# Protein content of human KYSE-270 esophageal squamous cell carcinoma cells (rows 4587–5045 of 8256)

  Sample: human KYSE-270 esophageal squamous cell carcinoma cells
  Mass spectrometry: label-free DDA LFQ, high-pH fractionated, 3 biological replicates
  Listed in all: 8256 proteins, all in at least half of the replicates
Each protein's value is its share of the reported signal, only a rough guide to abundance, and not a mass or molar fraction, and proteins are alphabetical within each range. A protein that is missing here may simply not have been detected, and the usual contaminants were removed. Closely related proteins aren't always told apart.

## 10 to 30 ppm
gene	name
AAGAB	Alpha- and gamma-adaptin-binding protein p34
AAMP	Angio-associated migratory cell protein
AASDHPPT	L-aminoadipate-semialdehyde dehydrogenase-phosphopantetheinyl transferase
ABCD1	ATP-binding cassette sub-family D member 1
ABHD17B	Alpha/beta hydrolase domain-containing protein 17B
ABHD3	Phospholipase ABHD3
ACP2	Lysosomal acid phosphatase
ACTR8	Actin-related protein 8
ACY1	Aminoacylase-1
ADAM15	Disintegrin and metalloproteinase domain-containing protein 15
ADCY3	Adenylate cyclase type 3
ADIPOR1	Adiponectin receptor protein 1
AGAP3	Arf-GAP with GTPase, ANK repeat and PH domain-containing protein 3
AIF1L	Allograft inflammatory factor 1-like
AKT1	RAC-alpha serine/threonine-protein kinase
ALG13	UDP-N-acetylglucosamine transferase subunit ALG13
ANAPC16	Anaphase-promoting complex subunit 16
ANAPC4	Anaphase-promoting complex subunit 4
ANKRD46	Ankyrin repeat domain-containing protein 46
AP3S1	AP-3 complex subunit sigma-1
APBB1	Amyloid beta precursor protein binding family B member 1
APOL2	Apolipoprotein L2
APPL1	DCC-interacting protein 13-alpha
ARFGEF3	Brefeldin A-inhibited guanine nucleotide-exchange protein 3
ARFIP2	Arfaptin-2
ARHGAP12	Rho GTPase-activating protein 12
ARHGEF7	Rho guanine nucleotide exchange factor 7
ARL14EP	ARL14 effector protein
ARL6	ADP-ribosylation factor-like protein 6
ARL6IP5	PRA1 family protein 3
ARNT	Aryl hydrocarbon receptor nuclear translocator
ARRB1	Beta-arrestin-1
ASAP2	Arf-GAP with SH3 domain, ANK repeat and PH domain-containing protein 2
ASCC1	Activating signal cointegrator 1 complex subunit 1
ASCC2	Activating signal cointegrator 1 complex subunit 2
ATAD2B	ATPase family AAA domain-containing protein 2B
ATE1	Arginyl-tRNA--protein transferase 1
ATG5	Autophagy protein 5
ATG9A	Autophagy-related protein 9A
ATP6V1F	V-type proton ATPase subunit F
ATP7A	Copper-transporting ATPase 1
ATXN3	Ataxin-3
B3GLCT	Beta-1,3-glucosyltransferase
B4GALT5	Beta-1,4-galactosyltransferase 5
BCAR1	Breast cancer anti-estrogen resistance protein 1
BCL9L	B-cell CLL/lymphoma 9-like protein
BET1	BET1 homolog
BET1L	BET1-like protein
BMI1	Polycomb complex protein BMI-1
BNIP3	BCL2/adenovirus E1B 19 kDa protein-interacting protein 3
BNIP3L	BCL2/adenovirus E1B 19 kDa protein-interacting protein 3-like
BOLA2	BolA-like protein 2
BRD9	Bromodomain-containing protein 9
C19orf47	Uncharacterized protein C19orf47
C2orf49	Ashwin
C8orf33	UPF0488 protein C8orf33
CA12	Carbonic anhydrase 12
CARD19	Caspase recruitment domain-containing protein 19
CCDC127	Coiled-coil domain-containing protein 127
CCDC50	Coiled-coil domain-containing protein 50
CCDC8	Coiled-coil domain-containing protein 8
CCNB2	G2/mitotic-specific cyclin-B2
CCNY	Cyclin-Y
CDCA5	Sororin
CDCA7	Cell division cycle-associated protein 7
CDS2	Phosphatidate cytidylyltransferase 2
CEBPB	CCAAT/enhancer-binding protein beta
CENPE	Centromere-associated protein E
CENPQ	Centromere protein Q
CEP128	Centrosomal protein of 128 kDa
CEP170B	Centrosomal protein of 170 kDa protein B
CEP290	Centrosomal protein of 290 kDa
CETN3	Centrin-3
CIAO1	Probable cytosolic iron-sulfur protein assembly protein CIAO1
CLASP2	CLIP-associating protein 2
CLDN1	Claudin-1
CMBL	Carboxymethylenebutenolidase homolog
CMTM7	CKLF-like MARVEL transmembrane domain-containing protein 7
CNKSR1	Connector enhancer of kinase suppressor of ras 1
CNTNAP1	Contactin-associated protein 1
COL6A3	Collagen alpha-3(VI) chain
COMMD3	COMM domain-containing protein 3
COQ4	Ubiquinone biosynthesis protein COQ4 homolog, mitochondrial
COX17	Cytochrome c oxidase copper chaperone
CTSV	Cathepsin L2
CTTNBP2NL	CTTNBP2 N-terminal-like protein
CUL7	Cullin-7
CUTA	Protein CutA
CWF19L2	CWF19-like protein 2
CXADR	Coxsackievirus and adenovirus receptor
CYP4F22	Ultra-long-chain fatty acid omega-hydroxylase
DDAH2	Putative hydrolase DDAH2
DEF6	Differentially expressed in FDCP 6 homolog
DERL1	Derlin-1
DIAPH3	Protein diaphanous homolog 3
DMAC2	Distal membrane-arm assembly complex protein 2
DNAAF10	Dynein axonemal assembly factor 10
DNAAF2	Protein kintoun
DNAJB6	DnaJ homolog subfamily B member 6
DNAJC1	DnaJ homolog subfamily C member 1
DNPH1	5-hydroxymethyl-dUMP N-hydrolase
DOCK1	Dedicator of cytokinesis protein 1
DOCK5	Dedicator of cytokinesis protein 5
DROSHA	Ribonuclease 3
DTD1	D-aminoacyl-tRNA deacylase 1
DUS2	tRNA-dihydrouridine(20) synthase [NAD(P)+]-like
DUSP3	Dual specificity protein phosphatase 3
DYNC2H1	Cytoplasmic dynein 2 heavy chain 1
DYSF	Dysferlin
EDEM2	ER degradation-enhancing alpha-mannosidase-like protein 2
EFCAB14	EF-hand calcium-binding domain-containing protein 14
EIF2AK4	eIF-2-alpha kinase GCN2
ELOVL1	Very long chain fatty acid elongase 1
EMC4	ER membrane protein complex subunit 4
EMILIN3	EMILIN-3
ENTPD8	Ectonucleoside triphosphate diphosphohydrolase 8
ERI3	ERI1 exoribonuclease 3
ESYT3	Extended synaptotagmin-3
ETFDH	Electron transfer flavoprotein-ubiquinone oxidoreductase, mitochondrial
ETV6	Transcription factor ETV6
EXOG	Nuclease EXOG, mitochondrial
EXTL3	Exostosin-like 3
FAM111B	Serine protease FAM111B
FAM32A	Protein FAM32A
FASTKD1	FAST kinase domain-containing protein 1, mitochondrial
FBN2	Fibrillin-2
FBXO28	F-box only protein 28
FCHO2	F-BAR domain only protein 2
FLT4	Vascular endothelial growth factor receptor 3
FNTB	Protein farnesyltransferase subunit beta
FSAF1	40S small subunit processome assembly factor 1
G6PC3	Glucose-6-phosphatase 3
GAK	Cyclin-G-associated kinase
GALC	Galactocerebrosidase
GALK2	N-acetylgalactosamine kinase
GATC	Glutamyl-tRNA(Gln) amidotransferase subunit C, mitochondrial
GDPD1	Lysophospholipase D GDPD1
GFPT2	Glutamine--fructose-6-phosphate aminotransferase [isomerizing] 2
GHITM	Growth hormone-inducible transmembrane protein
GJB3	Gap junction beta-3 protein
GK/GK3	Glycerol kinase
GLTP	Glycolipid transfer protein
GMEB2	Glucocorticoid modulatory element-binding protein 2
GNPAT	Dihydroxyacetone phosphate acyltransferase
GNPTAB	N-acetylglucosamine-1-phosphotransferase subunits alpha/beta
GNPTG	N-acetylglucosamine-1-phosphotransferase subunit gamma
GOLT1B	Vesicle transport protein GOT1B
GOSR2	Golgi SNAP receptor complex member 2
GPAM	Glycerol-3-phosphate acyltransferase 1, mitochondrial
GPC6	Glypican-6
GRPEL2	GrpE protein homolog 2, mitochondrial
GSTZ1	Maleylacetoacetate isomerase
GTF2H3	General transcription factor IIH subunit 3
HAGH	Hydroxyacylglutathione hydrolase, mitochondrial
HECTD3	E3 ubiquitin-protein ligase HECTD3
HGH1	Protein HGH1 homolog
HIF1AN	Hypoxia-inducible factor 1-alpha inhibitor
HIGD2A	HIG1 domain family member 2A, mitochondrial
HMBS	Porphobilinogen deaminase
HMGCR	3-hydroxy-3-methylglutaryl-coenzyme A reductase
HMGXB4	HMG domain-containing protein 4
HPCAL1	Hippocalcin-like protein 1
IDI1	Isopentenyl-diphosphate Delta-isomerase 1
IFIT5	Interferon-induced protein with tetratricopeptide repeats 5
IFT20	Intraflagellar transport protein 20 homolog
IFT27	Intraflagellar transport protein 27 homolog
IL18	Interleukin-18
IL6ST	Interleukin-6 receptor subunit beta
ITGB8	Integrin beta-8
ITSN2	Intersectin-2
JPH1	Junctophilin-1
KANSL1	KAT8 regulatory NSL complex subunit 1
KAT6B	Histone acetyltransferase KAT6B
KBTBD8	Kelch repeat and BTB domain-containing protein 8
KCTD14	BTB/POZ domain-containing protein KCTD14
KIAA0319L	Dyslexia-associated protein KIAA0319-like protein
KIF15	Kinesin-like protein KIF15
KIF16B	Kinesin-like protein KIF16B
KIF3B	Kinesin-like protein KIF3B
KIF5C	Kinesin heavy chain isoform 5C
KLRG2	Killer cell lectin-like receptor subfamily G member 2
KMT2B	Histone-lysine N-methyltransferase 2B
LDB1	LIM domain-binding protein 1
LDLRAP1	Low density lipoprotein receptor adapter protein 1
LIG4	DNA ligase 4
LONRF2	LON peptidase N-terminal domain and RING finger protein 2
LPCAT4	Lysophospholipid acyltransferase LPCAT4
LRP4	Low-density lipoprotein receptor-related protein 4
LRP6	Low-density lipoprotein receptor-related protein 6
MAD2L1	Mitotic spindle assembly checkpoint protein MAD2A
MAEA	E3 ubiquitin-protein transferase MAEA
MAGED1	Melanoma-associated antigen D1
MAP2K1	Dual specificity mitogen-activated protein kinase kinase 1
MAP2K3	Dual specificity mitogen-activated protein kinase kinase 3
MAP7D1	MAP7 domain-containing protein 1
MAPK14	Mitogen-activated protein kinase 14
MB21D2	Nucleotidyltransferase MB21D2
MCRIP2	MAPK regulated corepressor interacting protein 2
MCRS1	Microspherule protein 1
MECR	Enoyl-[acyl-carrier-protein] reductase, mitochondrial
MED28	Mediator of RNA polymerase II transcription subunit 28
MEF2D	Myocyte-specific enhancer factor 2D
MELK	Maternal embryonic leucine zipper kinase
MFSD10	Major facilitator superfamily domain-containing protein 10
MIB1	E3 ubiquitin-protein ligase MIB1
MICAL3	[F-actin]-monooxygenase MICAL3
MIER1	Mesoderm induction early response protein 1
MINK1	Misshapen-like kinase 1
MIOS	GATOR2 complex protein MIOS
MOB4	MOB-like protein phocein
MPDZ	Multiple PDZ domain protein
MRM2	rRNA methyltransferase 2, mitochondrial
MRPS18C	Small ribosomal subunit protein bS18m
MSL1	Male-specific lethal 1 homolog
MST1R	Macrophage-stimulating protein receptor
MTCL1	Microtubule cross-linking factor 1
MTCL2	Microtubule cross-linking factor 2
MTERF4	Transcription termination factor 4, mitochondrial
MTFMT	Methionyl-tRNA formyltransferase, mitochondrial
MTFP1	Mitochondrial fission process protein 1
MTFR1	Mitochondrial fission regulator 1
MTMR12	Myotubularin-related protein 12
MTNAP1	Mitochondrial nucleoid-associated protein 1
MTUS1	Microtubule-associated tumor suppressor 1
MUC1	Mucin-1
MUTYH	Adenine DNA glycosylase
MVK	Mevalonate kinase
MXRA5	Matrix-remodeling-associated protein 5
MYC	Myc proto-oncogene protein
MYL6B	Myosin light chain 6B
NAA35	N-alpha-acetyltransferase 35, NatC auxiliary subunit
NCDN	Neurochondrin
NCOA2	Nuclear receptor coactivator 2
NCOA3	Nuclear receptor coactivator 3
NDRG2	Protein NDRG2
NDUFAF5	Arginine-hydroxylase NDUFAF5, mitochondrial
NEDD1	Protein NEDD1
NEDD4	E3 ubiquitin-protein ligase NEDD4
NFASC	Neurofascin
NFIA	Nuclear factor 1 A-type
NFIL3	Nuclear factor interleukin-3-regulated protein
NFKB1	Nuclear factor NF-kappa-B p105 subunit
NMI	N-myc-interactor
NOL12	Nucleolar protein 12
NOL4L	Nucleolar protein 4-like
NPAT	Protein NPAT
NR2C1	Nuclear receptor subfamily 2 group C member 1
NR2C2	Nuclear receptor subfamily 2 group C member 2
NRF1	Nuclear respiratory factor 1
NSMCE2	E3 SUMO-protein ligase NSE2
NSMCE3	Non-structural maintenance of chromosomes element 3 homolog
NUDCD2	NudC domain-containing protein 2
NUDT1	Oxidized purine nucleoside triphosphate hydrolase
NUMBL	Numb-like protein
OGFOD3	2-oxoglutarate and iron-dependent oxygenase domain-containing protein 3
ORMDL2	ORM1-like protein 2
PAAF1	Proteasomal ATPase-associated factor 1
PAXX	Protein PAXX
PCYT2	Ethanolamine-phosphate cytidylyltransferase
PDK2	[Pyruvate dehydrogenase (acetyl-transferring)] kinase isozyme 2, mitochondrial
PDLIM4	PDZ and LIM domain protein 4
PDSS2	All trans-polyprenyl-diphosphate synthase PDSS2
PELO	Protein pelota homolog
PGAP1	GPI inositol-deacylase
PHF20	PHD finger protein 20
PHPT1	14 kDa phosphohistidine phosphatase
PIBF1	Progesterone-induced-blocking factor 1
PKMYT1	Membrane-associated tyrosine- and threonine-specific cdc2-inhibitory kinase
PLEKHG1	Pleckstrin homology domain-containing family G member 1
PLIN2	Perilipin-2
PLTP	Phospholipid transfer protein
PLXNB1	Plexin-B1
PM20D2	Xaa-Arg dipeptidase
PNMA3	Paraneoplastic antigen Ma3
POMK	Protein O-mannose kinase
PON3	Serum paraoxonase/lactonase 3
POP4	Ribonuclease P protein subunit p29
PPIL3	Peptidyl-prolyl cis-trans isomerase-like 3
PPM1L	Protein phosphatase 1L
PPP6R1	Serine/threonine-protein phosphatase 6 regulatory subunit 1
PPT2	Lysosomal thioesterase PPT2
PRAME	Melanoma antigen preferentially expressed in tumors
PREPL	Prolyl endopeptidase-like
PRSS23	Serine protease 23
PRSS8	Prostasin
PRUNE1	Exopolyphosphatase PRUNE1
PSMB10	Proteasome subunit beta type-10
PSMG4	Proteasome assembly chaperone 4
PTGR3	Prostaglandin reductase 3
PTGS1	Prostaglandin G/H synthase 1
PTP4A2	Protein tyrosine phosphatase type IVA 2
PTPN3	Tyrosine-protein phosphatase non-receptor type 3
PUM2	Pumilio homolog 2
PYURF	Protein preY, mitochondrial
QSOX1	Sulfhydryl oxidase 1
R3HDM1	R3H domain-containing protein 1
RAB29	Ras-related protein Rab-7L1
RABGGTB	Geranylgeranyl transferase type-2 subunit beta
RAD1	Cell cycle checkpoint protein RAD1
RASAL2	Ras GTPase-activating protein nGAP
RASSF3	Ras association domain-containing protein 3
RBM4B	RNA-binding protein 4B
RBMS2	RNA-binding motif, single-stranded-interacting protein 2
RBMX2	RNA-binding motif protein, X-linked 2
RD3	Protein RD3
REEP3	Receptor expression-enhancing protein 3
RELCH	RAB11-binding protein RELCH
RFLNB	Refilin-B
RFT1	Man(5)GlcNAc(2)-PP-dolichol translocation protein RFT1
RFX5	DNA-binding protein RFX5
RHPN2	Rhophilin-2
RIPK1	Receptor-interacting serine/threonine-protein kinase 1
RIPK3	Receptor-interacting serine/threonine-protein kinase 3
RMDN2	Regulator of microtubule dynamics protein 2
RMND1	Required for meiotic nuclear division protein 1 homolog
RNF114	E3 ubiquitin-protein ligase RNF114
RNF214	RING finger protein 214
RNPC3	RNA-binding region-containing protein 3
ROR2	Tyrosine-protein kinase transmembrane receptor ROR2
RPS6KA5	Ribosomal protein S6 kinase alpha-5
RRAGC	Ras-related GTP-binding protein C
SASS6	Spindle assembly abnormal protein 6 homolog
SDSL	Serine dehydratase-like
SELENOI	Ethanolaminephosphotransferase 1
SELENOO	Protein adenylyltransferase SelO, mitochondrial
SENP1	Sentrin-specific protease 1
SENP2	Sentrin-specific protease 2
SENP7	Sentrin-specific protease 7
SEPHS2	Selenide, water dikinase 2
SEPTIN3	Neuronal-specific septin-3
SETD7	Histone-lysine N-methyltransferase SETD7
SH2D4A	SH2 domain-containing protein 4A
SH3BGRL2	SH3 domain-binding glutamic acid-rich-like protein 2
SHCBP1	SHC SH2 domain-binding protein 1
SHKBP1	SH3KBP1-binding protein 1
SIGIRR	Single Ig IL-1-related receptor
SLC12A6	Solute carrier family 12 member 6
SLC30A6	Zinc transporter 6
SLC35A2	UDP-galactose translocator
SLC38A1	Sodium-coupled neutral amino acid symporter 1
SLC8A1	Sodium/calcium exchanger 1
SMAP1	Stromal membrane-associated protein 1
SMARCAL1	SWI/SNF-related matrix-associated actin-dependent regulator of chromatin subfamily A-like protein 1
SMG7	Nonsense-mediated mRNA decay factor SMG7
SNAPC1	snRNA-activating protein complex subunit 1
SNAPC4	snRNA-activating protein complex subunit 4
SNRNP27	U4/U6.U5 small nuclear ribonucleoprotein 27 kDa protein
SNX14	Sorting nexin-14
SORBS1	Sorbin and SH3 domain-containing protein 1
SOWAHA	Ankyrin repeat domain-containing protein SOWAHA
SPATA20	Spermatogenesis-associated protein 20
SPG21	Maspardin
STAT6	Signal transducer and activator of transcription 6
STIM2	Stromal interaction molecule 2
STK38	Serine/threonine-protein kinase 38
SUV39H1	Histone-lysine N-methyltransferase SUV39H1
SYK	Tyrosine-protein kinase SYK
SZRD1	SUZ RNA-binding domain-containing
TACC2	Transforming acidic coiled-coil-containing protein 2
TACC3	Transforming acidic coiled-coil-containing protein 3
TADA3	Transcriptional adapter 3
TAF6L	TAF6-like RNA polymerase II p300/CBP-associated factor-associated factor 65 kDa subunit 6L
TAF8	Transcription initiation factor TFIID subunit 8
TAOK1	Serine/threonine-protein kinase TAO1
TARBP1	tRNA (guanosine(18)-2'-O)-methyltransferase TARBP1
TARBP2	RISC-loading complex subunit TARBP2
TBC1D2	TBC1 domain family member 2A
TBC1D23	TBC1 domain family member 23
TBP/TBPL2	TATA-box-binding protein
TDP1	Tyrosyl-DNA phosphodiesterase 1
TENT4B	Terminal nucleotidyltransferase 4B
TEP1	Telomerase protein component 1
TESC	Calcineurin B homologous protein 3
TFAP2C	Transcription factor AP-2 gamma
TFDP1	Transcription factor Dp-1
THADA	tRNA (32-2'-O)-methyltransferase regulator THADA
THSD7B	Thrombospondin type-1 domain-containing protein 7B
TIMM17B	Mitochondrial import inner membrane translocase subunit Tim17-B
TIMM21	Mitochondrial import inner membrane translocase subunit Tim21
TIMM8B	Mitochondrial import inner membrane translocase subunit Tim8 B
TLR2	Toll-like receptor 2
TMED3	Transmembrane emp24 domain-containing protein 3
TMEM161A	Transmembrane protein 161A
TMEM223	Transmembrane protein 223
TMEM41A	Transmembrane protein 41A
TMEM41B	Transmembrane protein 41B
TMEM65	Transmembrane protein 65
TMEM97	Sigma intracellular receptor 2
TMPPE	Transmembrane protein with metallophosphoesterase domain
TNRC6B	Trinucleotide repeat-containing gene 6B protein
TOM1	Target of Myb1 membrane trafficking protein
TOP1MT	DNA topoisomerase I, mitochondrial
TOP3B	DNA topoisomerase 3-beta-1
TOR3A	Torsin-3A
TP53I3	Quinone oxidoreductase PIG3
TPD52L1	Tumor protein D53
TRADD	Tumor necrosis factor receptor type 1-associated DEATH domain protein
TRAF2	TNF receptor-associated factor 2
TRAPPC11	Trafficking protein particle complex subunit 11
TRAPPC12	Trafficking protein particle complex subunit 12
TRIM23	E3 ubiquitin-protein ligase TRIM23
TRIOBP	TRIO and F-actin-binding protein
TRIP10	Cdc42-interacting protein 4
TRIP6	Thyroid receptor-interacting protein 6
TRMT61B	tRNA (adenine(58)-N(1))-methyltransferase, mitochondrial
TRPV4	Transient receptor potential cation channel subfamily V member 4
TRUB2	Pseudouridylate synthase TRUB2, mitochondrial
TSC22D2	TSC22 domain family protein 2
TSEN34	tRNA-splicing endonuclease subunit Sen34
TSPAN6	Tetraspanin-6
TSPO	Translocator protein
TSPYL5	Testis-specific Y-encoded-like protein 5
TTC27	Tetratricopeptide repeat protein 27
TTPAL	Alpha-tocopherol transfer protein-like
TYK2	Non-receptor tyrosine-protein kinase TYK2
UBE2D3	Ubiquitin-conjugating enzyme E2 D3
UBE2J2	Ubiquitin-conjugating enzyme E2 J2
UBFD1	Ubiquitin domain-containing protein UBFD1
UBL5	Ubiquitin-like protein 5
ULBP3	UL16-binding protein 3
USP20	Ubiquitin carboxyl-terminal hydrolase 20
USP42	Ubiquitin carboxyl-terminal hydrolase 42
USP6NL	USP6 N-terminal-like protein
VEZT	Vezatin
VIPAS39	Spermatogenesis-defective protein 39 homolog
VMA12	Vacuolar ATPase assembly protein VMA12
VMP1	Vacuole membrane protein 1
VPS13B	Intermembrane lipid transfer protein VPS13B
VPS18	Vacuolar protein sorting-associated protein 18 homolog
VPS28	Vacuolar protein sorting-associated protein 28 homolog
VPS36	Vacuolar protein-sorting-associated protein 36
VPS41	Vacuolar protein sorting-associated protein 41 homolog
VPS72	Vacuolar protein sorting-associated protein 72 homolog
VRK3	Serine/threonine-protein kinase VRK3
VTI1A	Vesicle transport through interaction with t-SNAREs homolog 1A
VWA1	von Willebrand factor A domain-containing protein 1
WASHC2A	WASH complex subunit 2A
WASHC3	WASH complex subunit 3
WDR76	WD repeat-containing protein 76
WEE1	Wee1-like protein kinase
WRAP53	Telomerase Cajal body protein 1
WRN	Bifunctional 3'-5' exonuclease/ATP-dependent helicase WRN
XXYLT1	Xyloside xylosyltransferase 1
YEATS4	YEATS domain-containing protein 4
YTHDF1	YTH domain-containing family protein 1
ZBTB11	Zinc finger and BTB domain-containing protein 11
ZBTB21	Zinc finger and BTB domain-containing protein 21
ZBTB7B	Zinc finger and BTB domain-containing protein 7B
ZBTB9	Zinc finger and BTB domain-containing protein 9
ZC3H8	Zinc finger CCCH domain-containing protein 8
ZCCHC17	Zinc finger CCHC domain-containing protein 17
ZFYVE9	Zinc finger FYVE domain-containing protein 9
ZHX2	Zinc fingers and homeoboxes protein 2
ZNF143	Zinc finger protein 143
ZNF592	Zinc finger protein 592
ZNF593	Zinc finger protein 593
ZNF687	Zinc finger protein 687
ZNF888	Zinc finger protein 888
ZWILCH	Protein zwilch homolog